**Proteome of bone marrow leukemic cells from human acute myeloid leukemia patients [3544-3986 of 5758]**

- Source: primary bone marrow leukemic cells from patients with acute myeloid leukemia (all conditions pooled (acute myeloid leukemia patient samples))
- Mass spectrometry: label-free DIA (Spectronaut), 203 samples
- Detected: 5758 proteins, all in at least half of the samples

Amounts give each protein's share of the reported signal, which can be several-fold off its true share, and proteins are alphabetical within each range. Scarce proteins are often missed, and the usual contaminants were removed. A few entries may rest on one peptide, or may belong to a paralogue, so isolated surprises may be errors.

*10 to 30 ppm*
- ABCC1 (Multidrug resistance-associated protein 1) [P33527]
- ABCD1 (ATP-binding cassette sub-family D member 1) [P33897]
- ABCF2 (ATP-binding cassette sub-family F member 2) [Q9UG63]
- ABHD11 (sn-1-specific diacylglycerol lipase ABHD11) [Q8NFV4]
- ABHD17B (Alpha/beta hydrolase domain-containing protein 17B) [Q5VST6]
- ADD2 (Beta-adducin) [P35612]
- AGPAT3 (1-acyl-sn-glycerol-3-phosphate acyltransferase gamma) [Q9NRZ7]
- AHCTF1 (Protein ELYS) [Q8WYP5]
- AKAP13 (A-kinase anchor protein 13) [Q12802]
- AKT2 (RAC-beta serine/threonine-protein kinase) [P31751]
- ALG11 (GDP-Man:Man(3)GlcNAc(2)-PP-Dol alpha-1,2-mannosyltransferase) [Q2TAA5]
- ALG2 (Alpha-1,3/1,6-mannosyltransferase ALG2) [Q9H553]
- ALG6 (Dolichyl pyrophosphate Man9GlcNAc2 alpha-1,3-glucosyltransferase) [Q9Y672]
- ALG9 (Alpha-1,2-mannosyltransferase ALG9) [Q9H6U8]
- AMDHD2 (N-acetylglucosamine-6-phosphate deacetylase) [Q9Y303]
- ANAPC1 (Anaphase-promoting complex subunit 1) [Q9H1A4]
- ANKRD13A (Ankyrin repeat domain-containing protein 13A) [Q8IZ07]
- ANO10 (Anoctamin-10) [Q9NW15]
- ANTXR2 (Anthrax toxin receptor 2) [P58335]
- AOAH (Acyloxyacyl hydrolase) [P28039]
- AP1S1 (AP-1 complex subunit sigma-1A) [P61966]
- APLP2 (Amyloid beta precursor like protein 2) [Q06481]
- APOL2 (Apolipoprotein L2) [Q9BQE5]
- ARFIP1 (Arfaptin-1) [P53367]
- ARID2 (AT-rich interactive domain-containing protein 2) [Q68CP9]
- ARID3A (AT-rich interactive domain-containing protein 3A) [Q99856]
- ARL2 (ADP-ribosylation factor-like protein 2) [P36404]
- ARMC8 (Armadillo repeat-containing protein 8) [Q8IUR7]
- ARMCX3 (Armadillo repeat-containing X-linked protein 3) [Q9UH62]
- ARMT1 (Damage-control phosphatase ARMT1) [Q9H993]
- ASCC1 (Activating signal cointegrator 1 complex subunit 1) [Q8N9N2]
- ATAD2 (ATPase family AAA domain-containing protein 2) [Q6PL18]
- ATM (Serine-protein kinase ATM) [Q13315]
- ATP8A1 (Phospholipid-transporting ATPase IA) [Q9Y2Q0]
- B4GALT1 (Beta-1,4-galactosyltransferase 1) [P15291]
- BAD (Bcl2-associated agonist of cell death) [Q92934]
- BAG1 (BAG family molecular chaperone regulator 1) [Q99933]
- BAG2 (BAG family molecular chaperone regulator 2) [O95816]
- BAG4 (BAG family molecular chaperone regulator 4) [O95429]
- BCR (Breakpoint cluster region protein) [P11274]
- BLOC1S4 (Biogenesis of lysosome-related organelles complex 1 subunit 4) [Q9NUP1]
- BNIP1 (Vesicle transport protein SEC20) [Q12981]
- BRMS1 (Breast cancer metastasis-suppressor 1) [Q9HCU9]
- BRPF1 (Peregrin) [P55201]
- BUD23 (18S rRNA (guanine-N(7))-methyltransferase) [O43709]
- C19orf25 (UPF0449 protein C19orf25) [Q9UFG5]
- C1orf52 (UPF0690 protein C1orf52) [Q8N6N3]
- C9orf78 (Splicing factor C9orf78) [Q9NZ63]
- CAMLG (Guided entry of tail-anchored proteins factor CAMLG) [P49069]
- CAPN7 (Calpain-7) [Q9Y6W3]
- CC2D1A (Coiled-coil and C2 domain-containing protein 1A) [Q6P1N0]
- CCDC51 (Mitochondrial potassium channel) [Q96ER9]
- CD180 (CD180 antigen) [Q99467]
- CD302 (CD302 antigen) [Q8IX05]
- CD3D (T-cell surface glycoprotein CD3 delta chain) [P04234]
- CD48 (CD48 antigen) [P09326]
- CDK11A (Cyclin-dependent kinase 11A) [Q9UQ88]
- CDKN2AIPNL (CDKN2AIP N-terminal-like protein) [Q96HQ2]
- CEBPD (CCAAT/enhancer-binding protein delta) [P49716]
- CELF1 (CUGBP Elav-like family member 1) [Q92879]
- CEP170 (Centrosomal protein of 170 kDa) [Q5SW79]
- CHMP5 (Charged multivesicular body protein 5) [Q9NZZ3]
- CHST14 (Carbohydrate sulfotransferase 14) [Q8NCH0]
- CHTOP (Chromatin target of PRMT1 protein) [Q9Y3Y2]
- CLN6 (Ceroid-lipofuscinosis neuronal protein 6) [Q9NWW5]
- CMAS (N-acylneuraminate cytidylyltransferase) [Q8NFW8]
- CMPK2 (UMP-CMP kinase 2, mitochondrial) [Q5EBM0]
- CMSS1 (Protein CMSS1) [Q9BQ75]
- CNOT9 (CCR4-NOT transcription complex subunit 9) [Q92600]
- CNPY4 (Protein canopy homolog 4) [Q8N129]
- CNST (Consortin) [Q6PJW8]
- COG4 (Conserved oligomeric Golgi complex subunit 4) [Q9H9E3]
- COMMD3 (COMM domain-containing protein 3) [Q9UBI1]
- COMMD7 (COMM domain-containing protein 7) [Q86VX2]
- COQ7 (NADPH-dependent 3-demethoxyubiquinone 3-hydroxylase, mitochondrial) [Q99807]
- COX15 (Heme A synthase COX15) [Q7KZN9]
- CRK (Adapter molecule crk) [P46108]
- CRTC2 (CREB-regulated transcription coactivator 2) [Q53ET0]
- CRYZL1 (Quinone oxidoreductase-like protein 1) [O95825]
- CSNK1A1 (Casein kinase I isoform alpha) [P48729]
- CST3 (Cystatin-C) [P01034]
- CTDP1 (RNA polymerase II subunit A C-terminal domain phosphatase) [Q9Y5B0]
- CTSW (Cathepsin W) [P56202]
- CWC25 (Pre-mRNA-splicing factor CWC25 homolog) [Q9NXE8]
- CYP20A1 (Cytochrome P450 20A1) [Q6UW02]
- CYP51A1 (Lanosterol 14-alpha demethylase) [Q16850]
- CYTH1 (Cytohesin-1) [Q15438]
- DBR1 (Lariat debranching enzyme) [Q9UK59]
- DCUN1D1 (DCN1-like protein 1) [Q96GG9]
- DENND3 (DENN domain-containing protein 3) [A2RUS2]
- DGUOK (Deoxyguanosine kinase, mitochondrial) [Q16854]
- DHRS1 (Dehydrogenase/reductase SDR family member 1) [Q96LJ7]
- DHTKD1 (2-oxoadipate dehydrogenase complex component E1) [Q96HY7]
- DHX16 (Pre-mRNA-splicing factor ATP-dependent RNA helicase DHX16) [O60231]
- DHX33 (ATP-dependent RNA helicase DHX33) [Q9H6R0]
- DIS3 (Exosome complex exonuclease RRP44) [Q9Y2L1]
- DNLZ (DNL-type zinc finger protein) [Q5SXM8]
- DRG2 (Developmentally-regulated GTP-binding protein 2) [P55039]
- DTX3L (E3 ubiquitin-protein ligase DTX3L) [Q8TDB6]
- DYNC1LI2 (Cytoplasmic dynein 1 light intermediate chain 2) [O43237]
- EHBP1L1 (EH domain-binding protein 1-like protein 1) [Q8N3D4]
- EIF2B3 (Translation initiation factor eIF2B subunit gamma) [Q9NR50]
- EIF4EBP2 (Eukaryotic translation initiation factor 4E-binding protein 2) [Q13542]
- EIF4G3 (Eukaryotic translation initiation factor 4 gamma 3) [O43432]
- ELOA (Elongin-A) [Q14241]
- ELP1 (Elongator complex protein 1) [O95163]
- EPB42 (Protein 4.2) [P16452]
- EPN1 (Epsin-1) [Q9Y6I3]
- ERCC2 (General transcription and DNA repair factor IIH helicase subunit XPD) [P18074]
- ERG28 (Ergosterol biosynthetic protein 28 homolog) [Q9UKR5]
- ERLEC1 (Endoplasmic reticulum lectin 1) [Q96DZ1]
- ESS2 (Splicing factor ESS-2 homolog) [Q96DF8]
- EXOC2 (Exocyst complex component 2) [Q96KP1]
- EXOC7 (Exocyst complex component 7) [Q9UPT5]
- F10 (Coagulation factor X) [P00742]
- FAM50A (Protein FAM50A) [Q14320]
- FNDC3A (Fibronectin type-III domain-containing protein 3A) [Q9Y2H6]
- FNTA (Protein farnesyltransferase/geranylgeranyltransferase type-1 subunit alpha) [P49354]
- FOXK1 (Forkhead box protein K1) [P85037]
- FOXRED1 (FAD-dependent oxidoreductase domain-containing protein 1) [Q96CU9]
- FXYD5 (FXYD domain-containing ion transport regulator 5) [Q96DB9]
- GALC (Galactocerebrosidase) [P54803]
- GALK2 (N-acetylgalactosamine kinase) [Q01415]
- GALT (Galactose-1-phosphate uridylyltransferase) [P07902]
- GATM (Glycine amidinotransferase, mitochondrial) [P50440]
- GBP1 (Guanylate-binding protein 1) [P32455]
- GEMIN5 (Gem-associated protein 5) [Q8TEQ6]
- GEMIN6 (Gem-associated protein 6) [Q8WXD5]
- GFM2 (Ribosome-releasing factor 2, mitochondrial) [Q969S9]
- GFPT1 (Glutamine--fructose-6-phosphate aminotransferase [isomerizing] 1) [Q06210]
- GIT1 (ARF GTPase-activating protein GIT1) [Q9Y2X7]
- GK (Glycerol kinase) [P32189]
- GMEB1 (Glucocorticoid modulatory element-binding protein 1) [Q9Y692]
- GNL2 (Nucleolar GTP-binding protein 2) [Q13823]
- GNPAT (Dihydroxyacetone phosphate acyltransferase) [O15228]
- GOLGA2 (Golgin subfamily A member 2) [Q08379]
- GOLGA3 (Golgin subfamily A member 3) [Q08378]
- GOLM2 (Protein GOLM2) [Q6P4E1]
- GOLPH3L (Golgi phosphoprotein 3-like) [Q9H4A5]
- GOLT1B (Vesicle transport protein GOT1B) [Q9Y3E0]
- GP5 (Platelet glycoprotein V) [P40197]
- GPSM3 (G-protein-signaling modulator 3) [Q9Y4H4]
- GRAMD4 (GRAM domain-containing protein 4) [Q6IC98]
- GRAP2 (GRB2-related adapter protein 2) [O75791]
- GSTZ1 (Maleylacetoacetate isomerase) [O43708]
- GTPBP1 (GTP-binding protein 1) [O00178]
- H7C417 (CRAL-TRIO domain-containing protein)
- HDAC3 (Histone deacetylase 3) [O15379]
- HDAC6 (Protein deacetylase HDAC6) [Q9UBN7]
- HECTD3 (E3 ubiquitin-protein ligase HECTD3) [Q5T447]
- HGS (Hepatocyte growth factor-regulated tyrosine kinase substrate) [O14964]
- HIKESHI (Protein Hikeshi) [Q53FT3]
- HINT3 (Adenosine 5'-monophosphoramidase HINT3) [Q9NQE9]
- HMG20A (High mobility group protein 20A) [Q9NP66]
- HMOX1 (Heme oxygenase 1) [P09601]
- HNRNPLL (Heterogeneous nuclear ribonucleoprotein L-like) [Q8WVV9]
- HS2ST1 (Heparan sulfate 2-O-sulfotransferase 1) [Q7LGA3]
- HSBP1 (Heat shock factor-binding protein 1) [O75506]
- IFI35 (Interferon-induced 35 kDa protein) [P80217]
- IGFBP2 (Insulin-like growth factor-binding protein 2) [P18065]
- IGFBP7 (Insulin-like growth factor-binding protein 7) [Q16270]
- IGKV1D-33/IGKV1-33/IGKV1-17/… (Immunoglobulin kappa variable 1D-33) [P01593]
- IKBKB (Inhibitor of nuclear factor kappa-B kinase subunit beta) [O14920]
- IMPA2 (Inositol monophosphatase 2) [O14732]
- IMPACT (Protein IMPACT) [Q9P2X3]
- ING1 (Inhibitor of growth protein 1) [Q9UK53]
- INTS1 (Integrator complex subunit 1) [Q8N201]
- INTS10 (Integrator complex subunit 10) [Q9NVR2]
- INTS13 (Integrator complex subunit 13) [Q9NVM9]
- INTS7 (Integrator complex subunit 7) [Q9NVH2]
- IRF9 (Interferon regulatory factor 9) [Q00978]
- ITIH4 (Inter-alpha-trypsin inhibitor heavy chain H4) [Q14624]
- ITPRID2 (Protein ITPRID2) [P28290]
- ITPRIP (Inositol 1,4,5-trisphosphate receptor-interacting protein) [Q8IWB1]
- JAK1 (Tyrosine-protein kinase JAK1) [P23458]
- KDELR1 (ER lumen protein-retaining receptor 1) [P24390]
- KDM3B (Lysine-specific demethylase 3B) [Q7LBC6]
- KIAA2013 (Uncharacterized protein KIAA2013) [Q8IYS2]
- KRI1 (Protein KRI1 homolog) [Q8N9T8]
- L2HGDH (L-2-hydroxyglutarate dehydrogenase, mitochondrial) [Q9H9P8]
- LACTB2 (Endoribonuclease LACTB2) [Q53H82]
- LBH (Protein LBH) [Q53QV2]
- LCK (Tyrosine-protein kinase Lck) [P06239]
- LDAF1 (Lipid droplet assembly factor 1) [Q96B96]
- LIG1 (DNA ligase 1) [P18858]
- LILRA1 (Leukocyte immunoglobulin-like receptor subfamily A member 1) [O75019]
- LPCAT1 (Lysophosphatidylcholine acyltransferase 1) [Q8NF37]
- LPGAT1 (Acyl-CoA:lysophosphatidylglycerol acyltransferase 1) [Q92604]
- LPP (Lipoma-preferred partner) [Q93052]
- LRCH3 (DISP complex protein LRCH3) [Q96II8]
- LRP1 (Prolow-density lipoprotein receptor-related protein 1) [Q07954]
- LSS (Lanosterol synthase) [P48449]
- LYRM4 (LYR motif-containing protein 4) [Q9HD34]
- MAD1L1 (Mitotic spindle assembly checkpoint protein MAD1) [Q9Y6D9]
- MAIP1 (m-AAA protease-interacting protein 1, mitochondrial) [Q8WWC4]
- MARK2 (Serine/threonine-protein kinase MARK2) [Q7KZI7]
- MBD3 (Methyl-CpG-binding domain protein 3) [O95983]
- MBLAC2 (Acyl-coenzyme A thioesterase MBLAC2) [Q68D91]
- MCM3AP (Germinal-center associated nuclear protein) [O60318]
- MDN1 (Midasin) [Q9NU22]
- MED10 (Mediator of RNA polymerase II transcription subunit 10) [Q9BTT4]
- MED17 (Mediator of RNA polymerase II transcription subunit 17) [Q9NVC6]
- MED22 (Mediator of RNA polymerase II transcription subunit 22) [Q15528]
- MED29 (Mediator of RNA polymerase II transcription subunit 29) [Q9NX70]
- MEF2D (Myocyte-specific enhancer factor 2D) [Q14814]
- METTL13 (eEF1A lysine and N-terminal methyltransferase) [Q8N6R0]
- METTL16 (RNA N(6)-adenosine-methyltransferase METTL16) [Q86W50]
- METTL26 (Methyltransferase-like 26) [Q96S19]
- MGME1 (Mitochondrial genome maintenance exonuclease 1) [Q9BQP7]
- MGMT (Methylated-DNA--protein-cysteine methyltransferase) [P16455]
- MKRN2 (E3 ubiquitin-protein ligase makorin-2) [Q9H000]
- MLKL (Mixed lineage kinase domain-like protein) [Q8NB16]
- MLYCD (Malonyl-CoA decarboxylase, mitochondrial) [O95822]
- MMS19 (MMS19 nucleotide excision repair protein homolog) [Q96T76]
- MMTAG2 (Multiple myeloma tumor-associated protein 2) [Q9BU76]
- MOSPD2 (Motile sperm domain-containing protein 2) [Q8NHP6]
- MRM1 (rRNA methyltransferase 1, mitochondrial) [Q6IN84]
- MRM3 (rRNA methyltransferase 3, mitochondrial) [Q9HC36]
- MRPL10 (Large ribosomal subunit protein uL10m) [Q7Z7H8]
- MRPL27 (Large ribosomal subunit protein bL27m) [Q9P0M9]
- MRPL28 (Large ribosomal subunit protein bL28m) [Q13084]
- MRPS11 (Small ribosomal subunit protein uS11m) [P82912]
- MRPS15 (Small ribosomal subunit protein uS15m) [P82914]
- MRPS24 (Small ribosomal subunit protein uS3m) [Q96EL2]
- MRPS25 (Small ribosomal subunit protein mS25) [P82663]
- MRPS33 (Small ribosomal subunit protein mS33) [Q9Y291]
- MSL1 (Male-specific lethal 1 homolog) [Q68DK7]
- MT-ND5 (NADH-ubiquinone oxidoreductase chain 5) [P03915]
- MTFR1L (Mitochondrial fission regulator 1-like) [Q9H019]
- MTHFD2 (Bifunctional methylenetetrahydrofolate dehydrogenase/cyclohydrolase, mitochondrial) [P13995]
- MTIF3 (Translation initiation factor IF-3, mitochondrial) [Q9H2K0]
- MTOR (Serine/threonine-protein kinase mTOR) [P42345]
- MUC6 (Mucin-6) [Q6W4X9]
- MUL1 (Mitochondrial ubiquitin ligase activator of NFKB 1) [Q969V5]
- MYCBP2 (E3 ubiquitin-protein ligase MYCBP2) [O75592]
- NADSYN1 (Glutamine-dependent NAD(+) synthetase) [Q6IA69]
- NBEAL2 (Neurobeachin-like protein 2) [Q6ZNJ1]
- NBN (Nibrin) [O60934]
- NCAPG (Condensin complex subunit 3) [Q9BPX3]
- NCDN (Neurochondrin) [Q9UBB6]
- NDRG3 (Protein NDRG3) [Q9UGV2]
- NDUFC1 (NADH dehydrogenase [ubiquinone] 1 subunit C1, mitochondrial) [O43677]
- NECTIN2 (Nectin-2) [Q92692]
- NELFB (Negative elongation factor B) [Q8WX92]
- NELFCD (Negative elongation factor C/D) [Q8IXH7]
- NFIX (Nuclear factor 1 X-type) [Q14938]
- NGDN (Neuroguidin) [Q8NEJ9]
- NGLY1 (Peptide-N(4)-(N-acetyl-beta-glucosaminyl)asparagine amidase) [Q96IV0]
- NIBAN2 (Protein Niban 2) [Q96TA1]
- NLRC4 (NLR family CARD domain-containing protein 4) [Q9NPP4]
- NME6 (Nucleoside diphosphate kinase 6) [O75414]
- NOL8 (Nucleolar protein 8) [Q76FK4]
- NOP53 (Ribosome biogenesis protein NOP53) [Q9NZM5]
- NQO2 (Ribosyldihydronicotinamide dehydrogenase [quinone]) [P16083]
- NR2C2 (Nuclear receptor subfamily 2 group C member 2) [P49116]
- NSA2 (Ribosome biogenesis protein NSA2 homolog) [O95478]
- NSD3 (Histone-lysine N-methyltransferase NSD3) [Q9BZ95]
- NSMCE4A (Non-structural maintenance of chromosomes element 4 homolog A) [Q9NXX6]
- NT5DC1 (5'-nucleotidase domain-containing protein 1) [Q5TFE4]
- OS9 (Protein OS-9) [Q13438]
- OTUD4 (OTU domain-containing protein 4) [Q01804]
- OTUD6B (Deubiquitinase OTUD6B) [Q8N6M0]
- OTULIN (Ubiquitin thioesterase otulin) [Q96BN8]
- P2RX4 (P2X purinoceptor 4) [Q99571]
- PACS1 (Phosphofurin acidic cluster sorting protein 1) [Q6VY07]
- PAIP2 (Polyadenylate-binding protein-interacting protein 2) [Q9BPZ3]
- PARN (Poly(A)-specific ribonuclease PARN) [O95453]
- PBX2 (Pre-B-cell leukemia transcription factor 2) [P40425]
- PDE6D (Retinal rod rhodopsin-sensitive cGMP 3',5'-cyclic phosphodiesterase subunit delta) [O43924]
- PDXDC1 (Pyridoxal-dependent decarboxylase domain-containing protein 1) [Q6P996]
- PDXP (Chronophin) [Q96GD0]
- PGP (Glycerol-3-phosphate phosphatase) [A6NDG6]
- PHC2 (Polyhomeotic-like protein 2) [Q8IXK0]
- PHC3 (Polyhomeotic-like protein 3) [Q8NDX5]
- PHF23 (PHD finger protein 23) [Q9BUL5]
- PHPT1 (14 kDa phosphohistidine phosphatase) [Q9NRX4]
- PHRF1 (PHD and RING finger domain-containing protein 1) [Q9P1Y6]
- PI4K2A (Phosphatidylinositol 4-kinase type 2-alpha) [Q9BTU6]
- PI4KA (Phosphatidylinositol 4-kinase alpha) [P42356]
- PIK3R4 (Phosphoinositide 3-kinase regulatory subunit 4) [Q99570]
- POFUT1 (GDP-fucose protein O-fucosyltransferase 1) [Q9H488]
- POLR2J/POLR2J2/POLR2J3 (DNA-directed RNA polymerase II subunit RPB11-a) [P52435]
- POLR3C (DNA-directed RNA polymerase III subunit RPC3) [Q9BUI4]
- PPP1R21 (Protein phosphatase 1 regulatory subunit 21) [Q6ZMI0]
- PPP4R1 (Serine/threonine-protein phosphatase 4 regulatory subunit 1) [Q8TF05]
- PPP6C (Serine/threonine-protein phosphatase 6 catalytic subunit) [O00743]
- PRCC (Proline-rich protein PRCC) [Q92733]
- PRIM2 (DNA primase large subunit) [P49643]
- PRKAB1 (5'-AMP-activated protein kinase subunit beta-1) [Q9Y478]
- PRKD2 (Serine/threonine-protein kinase D2) [Q9BZL6]
- PRRC2A (Protein PRRC2A) [P48634]
- PSMG1 (Proteasome assembly chaperone 1) [O95456]
- PSPH (Phosphoserine phosphatase) [P78330]
- PTPMT1 (Phosphatidylglycerophosphatase and protein-tyrosine phosphatase 1) [Q8WUK0]
- PTPN23 (Tyrosine-protein phosphatase non-receptor type 23) [Q9H3S7]
- QPCT (Glutaminyl-peptide cyclotransferase) [Q16769]
- QRICH1 (Transcriptional regulator QRICH1) [Q2TAL8]
- QSOX1 (Sulfhydryl oxidase 1) [O00391]
- R4GMS1
- RAB22A (Ras-related protein Rab-22A) [Q9UL26]
- RAB24 (Ras-related protein Rab-24) [Q969Q5]
- RABEP1 (Rab GTPase-binding effector protein 1) [Q15276]
- RASA3 (Ras GTPase-activating protein 3) [Q14644]
- RB1 (Retinoblastoma-associated protein) [P06400]
- RBCK1 (RanBP-type and C3HC4-type zinc finger-containing protein 1) [Q9BYM8]
- RBM27 (RNA-binding protein 27) [Q9P2N5]
- RBM33 (RNA-binding protein 33) [Q96EV2]
- RBM6 (RNA-binding protein 6) [P78332]
- RBM7 (RNA-binding protein 7) [Q9Y580]
- RDH13 (Retinol dehydrogenase 13) [Q8NBN7]
- RFC1 (Replication factor C subunit 1) [P35251]
- RFLNB (Refilin-B) [Q8N5W9]
- RFTN1 (Raftlin) [Q14699]
- RGS14 (Regulator of G-protein signaling 14) [O43566]
- RIC1 (Guanine nucleotide exchange factor subunit RIC1) [Q4ADV7]
- RIGI (Antiviral innate immune response receptor RIG-I) [O95786]
- RPF1 (Ribosome production factor 1) [Q9H9Y2]
- RPS19BP1 (Active regulator of SIRT1) [Q86WX3]
- RPTOR (Regulatory-associated protein of mTOR) [Q8N122]
- RRAGA (Ras-related GTP-binding protein A) [Q7L523]
- RRM1 (Ribonucleoside-diphosphate reductase large subunit) [P23921]
- RRP7A (Ribosomal RNA-processing protein 7 homolog A) [Q9Y3A4]
- RTF1 (RNA polymerase-associated protein RTF1 homolog) [Q92541]
- RTF2 (Replication termination factor 2) [Q9BY42]
- RUNX2 (Runt-related transcription factor 2) [Q13950]
- SAMD1 (Sterile alpha motif domain-containing protein 1) [Q6SPF0]
- SCAF1 (Splicing factor, arginine/serine-rich 19) [Q9H7N4]
- SCAF11 (Protein SCAF11) [Q99590]
- SCML2 (Sex comb on midleg-like protein 2) [Q9UQR0]
- SCO2 (Protein SCO2 homolog, mitochondrial) [O43819]
- SCRIB (Protein scribble homolog) [Q14160]
- SDAD1 (Protein SDA1 homolog) [Q9NVU7]
- SDHAF4 (Succinate dehydrogenase assembly factor 4, mitochondrial) [Q5VUM1]
- SDHD (Succinate dehydrogenase [ubiquinone] cytochrome b small subunit, mitochondrial) [O14521]
- SERPINB2 (Plasminogen activator inhibitor 2) [P05120]
- SETD3 (Actin-histidine N-methyltransferase) [Q86TU7]
- SGSH (N-sulphoglucosamine sulphohydrolase) [P51688]
- SHC1 (SHC-transforming protein 1) [P29353]
- SHOC2 (Leucine-rich repeat protein SHOC-2) [Q9UQ13]
- SIGIRR (Single Ig IL-1-related receptor) [Q6IA17]
- SIGLEC5 (Sialic acid-binding Ig-like lectin 5) [O15389]
- SIRT2 (NAD-dependent protein deacetylase sirtuin-2) [Q8IXJ6]
- SIRT5 (NAD-dependent protein deacylase sirtuin-5, mitochondrial) [Q9NXA8]
- SKIC3 (Superkiller complex protein 3) [Q6PGP7]
- SLBP (Histone RNA hairpin-binding protein) [Q14493]
- SLC2A5 (Solute carrier family 2, facilitated glucose transporter member 5) [P22732]
- SLC30A6 (Zinc transporter 6) [Q6NXT4]
- SLC35B1 (Solute carrier family 35 member B1) [P78383]
- SLC35B2 (Adenosine 3'-phospho 5'-phosphosulfate transporter 1) [Q8TB61]
- SLC41A3 (Solute carrier family 41 member 3) [Q96GZ6]
- SLC44A1 (Choline transporter-like protein 1) [Q8WWI5]
- SLC66A2 (Solute carrier family 66 member 2) [Q8N2U9]
- SLC7A1 (High affinity cationic amino acid transporter 1) [P30825]
- SLC7A5 (Large neutral amino acids transporter small subunit 1) [Q01650]
- SLFN11 (Schlafen family member 11) [Q7Z7L1]
- SLFN5 (Schlafen family member 5) [Q08AF3]
- SLU7 (Pre-mRNA-splicing factor SLU7) [O95391]
- SMIM12 (Small integral membrane protein 12) [Q96EX1]
- SNF8 (Vacuolar-sorting protein SNF8) [Q96H20]
- SNX20 (Sorting nexin-20) [Q7Z614]
- SOWAHD (Ankyrin repeat domain-containing protein SOWAHD) [A6NJG2]
- SP110 (Sp110 nuclear body protein) [Q9HB58]
- SPECC1 (Cytospin-B) [Q5M775]
- SRA1 (Steroid receptor RNA activator 1) [Q9HD15]
- SRBD1 (S1 RNA-binding domain-containing protein 1) [Q8N5C6]
- SSH3 (Protein phosphatase Slingshot homolog 3) [Q8TE77]
- STAMBP (STAM-binding protein) [O95630]
- STARD7 (StAR-related lipid transfer protein 7, mitochondrial) [Q9NQZ5]
- STBD1 (Starch-binding domain-containing protein 1) [O95210]
- STK38 (Serine/threonine-protein kinase 38) [Q15208]
- STX11 (Syntaxin-11) [O75558]
- STX12 (Syntaxin-12) [Q86Y82]
- STX3 (Syntaxin-3) [Q13277]
- STX8 (Syntaxin-8) [Q9UNK0]
- SYF2 (Pre-mRNA-splicing factor SYF2) [O95926]
- SYNJ2 (Synaptojanin-2) [O15056]
- SYNRG (Synergin gamma) [Q9UMZ2]
- TAF6 (Transcription initiation factor TFIID subunit 6) [P49848]
- TANGO2 (Transport and Golgi organization protein 2 homolog) [Q6ICL3]
- TAOK1 (Serine/threonine-protein kinase TAO1) [Q7L7X3]
- TAPT1 (Transmembrane anterior posterior transformation protein 1 homolog) [Q6NXT6]
- TBC1D9B (TBC1 domain family member 9B) [Q66K14]
- TBCC (Tubulin-specific chaperone C) [Q15814]
- TCN1 (Transcobalamin-1) [P20061]
- TFB1M (Dimethyladenosine transferase 1, mitochondrial) [Q8WVM0]
- TIMM21 (Mitochondrial import inner membrane translocase subunit Tim21) [Q9BVV7]
- TMCC3 (Transmembrane and coiled-coil domain protein 3) [Q9ULS5]
- TMED8 (Protein TMED8) [Q6PL24]
- TMEM65 (Transmembrane protein 65) [Q6PI78]
- TMEM9B (Transmembrane protein 9B) [Q9NQ34]
- TMLHE (Trimethyllysine dioxygenase, mitochondrial) [Q9NVH6]
- TMOD2 (Tropomodulin-2) [Q9NZR1]
- TMPPE (Transmembrane protein with metallophosphoesterase domain) [Q6ZT21]
- TOR1B (Torsin-1B) [O14657]
- TOX4 (TOX high mobility group box family member 4) [O94842]
- TRAF2 (TNF receptor-associated factor 2) [Q12933]
- TRAPPC12 (Trafficking protein particle complex subunit 12) [Q8WVT3]
- TRIP12 (E3 ubiquitin-protein ligase TRIP12) [Q14669]
- TRIP4 (Activating signal cointegrator 1) [Q15650]
- TRMT1L (tRNA (guanine(27)-N(2))-dimethyltransferase) [Q7Z2T5]
- TRMT6 (tRNA (adenine(58)-N(1))-methyltransferase non-catalytic subunit TRM6) [Q9UJA5]
- TRMT61A (tRNA (adenine(58)-N(1))-methyltransferase catalytic subunit TRMT61A) [Q96FX7]
- TRPV2 (Transient receptor potential cation channel subfamily V member 2) [Q9Y5S1]
- TTR (Transthyretin) [P02766]
- TUBA8 (Tubulin alpha-8 chain) [Q9NY65]
- TUBGCP2 (Gamma-tubulin complex component 2) [Q9BSJ2]
- TUBGCP3 (Gamma-tubulin complex component 3) [Q96CW5]
- TWSG1 (Twisted gastrulation protein homolog 1) [Q9GZX9]
- TXLNA (Alpha-taxilin) [P40222]
- UAP1L1 (UDP-N-acetylhexosamine pyrophosphorylase-like protein 1) [Q3KQV9]
- UBA5 (Ubiquitin-like modifier-activating enzyme 5) [Q9GZZ9]
- UBAP1 (Ubiquitin-associated protein 1) [Q9NZ09]
- UBE2F (NEDD8-conjugating enzyme UBE2F) [Q969M7]
- UBE2H (Ubiquitin-conjugating enzyme E2 H) [P62256]
- UBQLN2 (Ubiquilin-2) [Q9UHD9]
- UBR7 (Putative E3 ubiquitin-protein ligase UBR7) [Q8N806]
- UBXN6 (UBX domain-containing protein 6) [Q9BZV1]
- UQCC2 (Ubiquinol-cytochrome c reductase complex assembly factor 2) [Q9BRT2]
- URI1 (Unconventional prefoldin RPB5 interactor 1) [O94763]
- USE1 (Vesicle transport protein USE1) [Q9NZ43]
- USP22 (Ubiquitin carboxyl-terminal hydrolase 22) [Q9UPT9]
- USP3 (Ubiquitin carboxyl-terminal hydrolase 3) [Q9Y6I4]
- UXS1 (UDP-glucuronic acid decarboxylase 1) [Q8NBZ7]
- VCPIP1 (Deubiquitinating protein VCPIP1) [Q96JH7]
- VEZF1 (Vascular endothelial zinc finger 1) [Q14119]
- VMA12 (Vacuolar ATPase assembly protein VMA12) [Q8N511]
- VNN2 (Pantetheine hydrolase VNN2) [O95498]
- VPS36 (Vacuolar protein-sorting-associated protein 36) [Q86VN1]
- WAPL (Wings apart-like protein homolog) [Q7Z5K2]
- WDR37 (WD repeat-containing protein 37) [Q9Y2I8]
- WDR48 (WD repeat-containing protein 48) [Q8TAF3]
- WDR55 (WD repeat-containing protein 55) [Q9H6Y2]
- WDR75 (WD repeat-containing protein 75) [Q8IWA0]
- XPO4 (Exportin-4) [Q9C0E2]
- ZAP70 (Tyrosine-protein kinase ZAP-70) [P43403]
- ZCCHC10 (Zinc finger CCHC domain-containing protein 10) [Q8TBK6]
- ZMIZ1 (Zinc finger MIZ domain-containing protein 1) [Q9ULJ6]
- ZNF143 (Zinc finger protein 143) [P52747]
- ZNF593 (Zinc finger protein 593) [O00488]
- ZNF609 (Zinc finger protein 609) [O15014]
- ZNF768 (Zinc finger protein 768) [Q9H5H4]
- ZNF830 (Zinc finger protein 830) [Q96NB3]
- ZZEF1 (Zinc finger ZZ-type and EF-hand domain-containing protein 1) [O43149]